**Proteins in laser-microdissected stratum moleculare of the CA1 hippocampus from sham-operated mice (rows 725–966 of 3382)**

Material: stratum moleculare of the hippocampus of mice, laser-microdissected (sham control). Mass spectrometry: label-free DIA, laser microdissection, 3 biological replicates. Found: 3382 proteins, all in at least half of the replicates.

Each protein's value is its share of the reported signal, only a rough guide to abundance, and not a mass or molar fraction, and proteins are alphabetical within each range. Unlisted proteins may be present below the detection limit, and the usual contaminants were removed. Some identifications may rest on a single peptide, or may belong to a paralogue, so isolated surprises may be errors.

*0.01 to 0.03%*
Symbol,Protein name
Abhd10,"Palmitoyl-protein thioesterase ABHD10, mitochondrial"
Acan,Aggrecan core protein
Acot2,"Acyl-coenzyme A thioesterase 2, mitochondrial"
Actc1/Acta1,"Actin, alpha cardiac muscle 1"
Actn2,Alpha-actinin-2
Actn4,Alpha-actinin-4
Afg3l2,Mitochondrial inner membrane m-AAA protease component AFG3L2
Agap3,"Arf-GAP with GTPase, ANK repeat and PH domain-containing protein 3"
Ak4,"Adenylate kinase 4, mitochondrial"
Akr1a1,Aldo-keto reductase family 1 member A1
Aldh1b1,"Aldehyde dehydrogenase X, mitochondrial"
Aldh9a1,4-trimethylaminobutyraldehyde dehydrogenase
Ampd2,AMP deaminase 2
Anxa7,Annexin A7
Apoo,MICOS complex subunit Mic26
Arf4,ADP-ribosylation factor 4
Arl6ip5,PRA1 family protein 3
Arl8a,ADP-ribosylation factor-like protein 8A
Arl8b,ADP-ribosylation factor-like protein 8B
Atic,Bifunctional purine biosynthesis protein ATIC
Atl1,Atlastin-1
Atp1b2,Sodium/potassium-transporting ATPase subunit beta-2
Atp8a1,Phospholipid-transporting ATPase IA
B1ARW8,Uncharacterized protein C1orf122 homolog
Bcat1,"Branched-chain-amino-acid aminotransferase, cytosolic"
Bicd2,Protein bicaudal D homolog 2
Btbd17,BTB/POZ domain-containing protein 17
C1qb,Complement C1q subcomponent subunit B
Calb1,Calbindin
Camk2d,Calcium/calmodulin-dependent protein kinase type II subunit delta
Capn2,Calpain-2 catalytic subunit
Carmil2,"Capping protein, Arp2/3 and myosin-I linker protein 2"
Caskin1,Caskin-1
Cct4,T-complex protein 1 subunit delta
Chordc1,Cysteine and histidine-rich domain-containing protein 1
Cnksr2,Connector enhancer of kinase suppressor of ras 2
Cops4,COP9 signalosome complex subunit 4
Cops6,COP9 signalosome complex subunit 6
Coro1c,Coronin-1C
Coro2b,Coronin-2B
Crocc,Rootletin
Cst3,Cystatin-C
Cstb,Cystatin-B
Ctsd,Cathepsin D
Cyb5r3,NADH-cytochrome b5 reductase 3
Cyria,CYFIP-related Rac1 interactor A
Dars1,"Aspartate--tRNA ligase, cytoplasmic"
Dctn3,Dynactin subunit 3
Ddx41,Probable ATP-dependent RNA helicase DDX41
Dgkz,Diacylglycerol kinase zeta
Dhrs1,Dehydrogenase/reductase SDR family member 1
Dnajb6,DnaJ homolog subfamily B member 6
Dnajc11,DnaJ homolog subfamily C member 11
Dnajc6,Auxilin
Dpp6,A-type potassium channel modulatory protein DPP6
Dstn,Destrin
Dync1i1,Cytoplasmic dynein 1 intermediate chain 1
Dynll1,"Dynein light chain 1, cytoplasmic"
Dynlt3,Dynein light chain Tctex-type 3
Echs1,"Enoyl-CoA hydratase, mitochondrial"
Elfn2,Protein phosphatase 1 regulatory subunit 29
Epha5,Ephrin type-A receptor 5
Epm2aip1,EPM2A-interacting protein 1
Erc2,ERC protein 2
Esd,S-formylglutathione hydrolase
Etfa,"Electron transfer flavoprotein subunit alpha, mitochondrial"
Ezr,Ezrin
Fbxl16,F-box/LRR-repeat protein 16
Flot2,Flotillin-2
Gabbr1,Gamma-aminobutyric acid type B receptor subunit 1
Ganab,Neutral alpha-glucosidase AB
Gdap1,Ganglioside-induced differentiation-associated protein 1
Get3,ATPase GET3
Ggt7,Glutathione hydrolase 7
Glod4,Glyoxalase domain-containing protein 4
Gnai3,Guanine nucleotide-binding protein G(i) subunit alpha-3
Gnas,Guanine nucleotide-binding protein G(s) subunit alpha isoforms short
Gng12,Guanine nucleotide-binding protein G(I)/G(S)/G(O) subunit gamma-12
Gng7,Guanine nucleotide-binding protein G(I)/G(S)/G(O) subunit gamma-7
Gnl1,Guanine nucleotide-binding protein-like 1
Gpc1,Glypican-1
Gpd1l,Glycerol-3-phosphate dehydrogenase 1-like protein
Gps1,COP9 signalosome complex subunit 1
Grb2,Growth factor receptor-bound protein 2
Gria3,Glutamate receptor 3
Grpel1,"GrpE protein homolog 1, mitochondrial"
Gsn,Gelsolin
Gsto1,Glutathione S-transferase omega-1
Gstp1,Glutathione S-transferase P 1
Guk1,Guanylate kinase
H1-0,Histone H1.0
H1-5,Histone H1.5
Hadha,"Trifunctional enzyme subunit alpha, mitochondrial"
Hadhb,"Trifunctional enzyme subunit beta, mitochondrial"
Hcn2,Potassium/sodium hyperpolarization-activated cyclic nucleotide-gated channel 2
Hexb,Beta-hexosaminidase subunit beta
Hint2,Adenosine 5'-monophosphoramidase HINT2
Hnrnpa2b1,Heterogeneous nuclear ribonucleoproteins A2/B1
Hopx,Homeodomain-only protein
Hpcal4,Hippocalcin-like protein 4
Hsbp1,Heat shock factor-binding protein 1
Hspa2,Heat shock-related 70 kDa protein 2
Hspg2,Basement membrane-specific heparan sulfate proteoglycan core protein
Iqgap2,Ras GTPase-activating-like protein IQGAP2
Irgq,Immunity-related GTPase family Q protein
Kcnd2,A-type voltage-gated potassium channel KCND2
Kcnq2,Potassium voltage-gated channel subfamily KQT member 2
Kif5c,Kinesin heavy chain isoform 5C
Klc2,Kinesin light chain 2
Kras,GTPase KRas
L1cam,Neural cell adhesion molecule L1
Lamc1,Laminin subunit gamma-1
Lgals1,Galectin-1
Lgalsl,Galectin-related protein
Lin7b,Protein lin-7 homolog B
Lmnb1,Lamin-B1
Lrp1,Prolow-density lipoprotein receptor-related protein 1
Lrrc7,Leucine-rich repeat-containing protein 7
Lta4h,Leukotriene A-4 hydrolase
Lypla2,Acyl-protein thioesterase 2
Maoa,Amine oxidase [flavin-containing] A
Mapk3,Mitogen-activated protein kinase 3
Mapre1,Microtubule-associated protein RP/EB family member 1
Mapre2,Microtubule-associated protein RP/EB family member 2
Marcks,Myristoylated alanine-rich C-kinase substrate
Me2,"NAD-dependent malic enzyme, mitochondrial"
Me3,"NADP-dependent malic enzyme, mitochondrial"
Mgll,Monoglyceride lipase
Mien1,Migration and invasion enhancer 1
Mras,Ras-related protein M-Ras
Mthfd1,"C-1-tetrahydrofolate synthase, cytoplasmic"
Mtpn,Myotrophin
Myo18a,Unconventional myosin-XVIIIa
Nagk,N-acetyl-D-glucosamine kinase
Nckipsd,NCK-interacting protein with SH3 domain
Ndrg3,Protein NDRG3
Ndrg4,Protein NDRG4
Ndufa12,NADH dehydrogenase [ubiquinone] 1 alpha subcomplex subunit 12
Ndufa7,NADH dehydrogenase [ubiquinone] 1 alpha subcomplex subunit 7
Ndufa8,NADH dehydrogenase [ubiquinone] 1 alpha subcomplex subunit 8
Ndufab1,"Acyl carrier protein, mitochondrial"
Ndufb6,NADH dehydrogenase [ubiquinone] 1 beta subcomplex subunit 6
Ndufb9,NADH dehydrogenase [ubiquinone] 1 beta subcomplex subunit 9
Nid1,Nidogen-1
Nptn,Neuroplastin
Nptxr,Neuronal pentraxin receptor
Nrn1,Neuritin
Nrxn3,Neurexin-3
Nudc,Nuclear migration protein nudC
Oxct1,"Succinyl-CoA:3-ketoacid coenzyme A transferase 1, mitochondrial"
P4hb,Protein disulfide-isomerase
Pcbp2,Poly(rC)-binding protein 2
Pclo,Protein piccolo
Pcsk1n,ProSAAS
Pcyt2,Ethanolamine-phosphate cytidylyltransferase
Pdcd10,Programmed cell death protein 10
Pde1a,"Dual specificity calcium/calmodulin-dependent 3',5'-cyclic nucleotide phosphodiesterase 1A"
Pdxk,Pyridoxal kinase
Pfkp,"ATP-dependent 6-phosphofructokinase, platelet type"
Pgls,6-phosphogluconolactonase
Pip4k2a,Phosphatidylinositol 5-phosphate 4-kinase type-2 alpha
Pip4k2b,Phosphatidylinositol 5-phosphate 4-kinase type-2 beta
Pitpnb,Phosphatidylinositol transfer protein beta isoform
Pitpnm1,Membrane-associated phosphatidylinositol transfer protein 1
Pkp4,Plakophilin-4
Pld3,5'-3' exonuclease PLD3
Plpp3,Phospholipid phosphatase 3
Pls3,Plastin-3
Pmm1,Phosphomannomutase 1
Por,NADPH--cytochrome P450 reductase
Ppid,Peptidyl-prolyl cis-trans isomerase D
Ppm1a,Protein phosphatase 1A
Ppme1,Protein phosphatase methylesterase 1
Ppp1ca,Serine/threonine-protein phosphatase PP1-alpha catalytic subunit
Prkar1b,cAMP-dependent protein kinase type I-beta regulatory subunit
Prkar2a,cAMP-dependent protein kinase type II-alpha regulatory subunit
Prkce,Protein kinase C epsilon type
Prpsap2,Phosphoribosyl pyrophosphate synthase-associated protein 2
Psma7,Proteasome subunit alpha type-7
Psmb1,Proteasome subunit beta type-1
Psmb3,Proteasome subunit beta type-3
Psmb5,Proteasome subunit beta type-5
Psmc1,26S proteasome regulatory subunit 4
Psmc4,26S proteasome regulatory subunit 6B
Psmd6,26S proteasome non-ATPase regulatory subunit 6
Ptpa,Serine/threonine-protein phosphatase 2A activator
Ptpn11,Tyrosine-protein phosphatase non-receptor type 11
Rab18,Ras-related protein Rab-18
Rab35,Ras-related protein Rab-35
Rab3gap2,Rab3 GTPase-activating protein non-catalytic subunit
Rab4b,Ras-related protein Rab-4B
Rad23b,UV excision repair protein RAD23 homolog B
Ralb,Ras-related protein Ral-B
Ranbp1,Ran-specific GTPase-activating protein
Rapgef2,Rap guanine nucleotide exchange factor 2
Rdx,Radixin
Rpl13,Large ribosomal subunit protein eL13
Rpl29,Large ribosomal subunit protein eL29
Rpl4,Large ribosomal subunit protein uL4
Rpl7,Large ribosomal subunit protein uL30
Rpl9,Large ribosomal subunit protein uL6
Rps10,Small ribosomal subunit protein eS10
Rps18,Small ribosomal subunit protein uS13
Rps2,Small ribosomal subunit protein uS5
Rps27,Small ribosomal subunit protein eS27
Rpsa,Small ribosomal subunit protein uS2
Rtn1,Reticulon-1
Rufy3,Protein RUFY3
S100a13,Protein S100-A13
Sars1,"Serine--tRNA ligase, cytoplasmic"
Scn1b,Sodium channel regulatory subunit beta-1
Septin6,Septin-6
Sfpq,"Splicing factor, proline- and glutamine-rich"
Sfxn1,Sideroflexin-1
Sfxn5,Sideroflexin-5
Sgip1,SH3-containing GRB2-like protein 3-interacting protein 1
Sirt2,NAD-dependent protein deacetylase sirtuin-2
Slc1a4,Neutral amino acid transporter A
Slc44a2,Choline transporter-like protein 2
Snx27,Sorting nexin-27
Son,Protein SON
Srgap3,SLIT-ROBO Rho GTPase-activating protein 3
Srm,Spermidine synthase
Srsf2,Serine/arginine-rich splicing factor 2
Srsf3,Serine/arginine-rich splicing factor 3
Stx7,Syntaxin-7
Stxbp5,Syntaxin-binding protein 5
Tbcb,Tubulin-folding cofactor B
Timm13,Mitochondrial import inner membrane translocase subunit Tim13
Tmem11,"Transmembrane protein 11, mitochondrial"
Tmem30a,Cell cycle control protein 50A
Tom1,Target of Myb1 membrane trafficking protein
Tomm70,Mitochondrial import receptor subunit TOM70
Tpm1,Tropomyosin alpha-1 chain
Trappc3,Trafficking protein particle complex subunit 3
Trim2,Tripartite motif-containing protein 2
Tspan7,Tetraspanin-7
Tst,Thiosulfate sulfurtransferase
Ube2k,Ubiquitin-conjugating enzyme E2 K
Ube2l3,Ubiquitin-conjugating enzyme E2 L3
Ube2m,NEDD8-conjugating enzyme Ubc12
Vdac3,Non-selective voltage-gated ion channel VDAC3